## rplF Large ribosomal subunit protein uL6 in Cupriavidus metallidurans

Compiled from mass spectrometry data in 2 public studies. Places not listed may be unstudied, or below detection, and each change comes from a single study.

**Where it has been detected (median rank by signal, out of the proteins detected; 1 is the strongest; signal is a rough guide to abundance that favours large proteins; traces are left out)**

• cultured cells — no. 150 of 1900 (2 studies, 130 to 180)

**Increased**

• Cupriavidus metallidurans CH34 cells in mineral water | copper ions (3 days) vs untreated | 2.1x (n=3)
• Cupriavidus metallidurans CH34 cells in mineral water | copper ions (4 days) vs untreated | 2.9x (n=3)